# O57613 – Paranemin in Gallus gallus

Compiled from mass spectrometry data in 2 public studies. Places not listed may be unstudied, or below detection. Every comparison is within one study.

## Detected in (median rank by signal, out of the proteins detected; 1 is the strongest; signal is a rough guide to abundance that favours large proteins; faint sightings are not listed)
- embryonic fibroblasts — no. 420 of 2300 (1 study)
- chondrogenic micromass culture — no. 770 of 5900 (1 study)

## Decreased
- day 15 vs day 1 of chondrogenic culture, in chondrogenic micromass cultures from chicken embryonic limb bud chondroprogenitor cells: 5.7-fold (n=3)
- day 6 vs day 1 of chondrogenic culture, in chondrogenic micromass cultures from chicken embryonic limb bud chondroprogenitor cells: 5.5-fold (n=3)